Os07g0205000 – Cytochrome b-c1 complex subunit 7, Oryza sativa [B9FW35]

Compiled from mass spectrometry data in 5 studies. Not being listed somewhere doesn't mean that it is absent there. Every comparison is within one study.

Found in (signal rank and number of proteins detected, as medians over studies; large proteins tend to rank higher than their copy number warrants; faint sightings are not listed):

* leaf: no. 1800 of 6800 (2 studies, 910 to 2700)
* shoot (Oryza sativa with Rhizoctonia solani): no. 1800 of 4300 (1 study)
* shoot: no. 1900 of 4300 (1 study)
* seed: no. 3200 of 6000 (1 study)
* seedling: no. 2700 of 4200 (1 study)

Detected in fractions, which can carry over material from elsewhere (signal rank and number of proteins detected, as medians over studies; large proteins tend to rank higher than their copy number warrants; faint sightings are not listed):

* shoot, extracellular vesicles (Oryza sativa with Rhizoctonia solani): no. 820 of 3300 (1 study)

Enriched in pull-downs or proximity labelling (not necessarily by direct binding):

* pull-down from GPX1-overexpressing line vs wild type, in pull-downs from native extracts of 2-week-old rice seedlings: 3.2x (n=3)

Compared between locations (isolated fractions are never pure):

* seed vs leaf, in Oryza sativa: 5.2x higher (n=3)